# Compounds identified in a fermented tea-flavored non-dairy beverage by LC-MS/MS

A non-dairy fermented tea-flavored drink, of the kombucha type, was extracted with ethanol and profiled by reversed-phase LC-MS/MS in positive ion mode. Compounds were named by matching their fragmentation spectra to reference libraries. Such drinks are made by fermenting sweetened tea with yeasts and bacteria and are often flavored with fruit or herbs.

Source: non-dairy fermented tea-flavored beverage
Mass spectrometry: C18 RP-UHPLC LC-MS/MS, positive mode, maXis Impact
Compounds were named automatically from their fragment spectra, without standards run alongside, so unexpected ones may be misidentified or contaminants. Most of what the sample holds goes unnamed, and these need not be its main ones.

12-Hydroxyjasmonic acid
5-Demethylnobiletin
Phenylalanine
Riboflavin

The matches come from different plant sources. 12-Hydroxyjasmonic acid is a plant hormone metabolite, and 5-demethylnobiletin is a citrus polymethoxyflavone, which suggests added citrus flavoring as well as tea.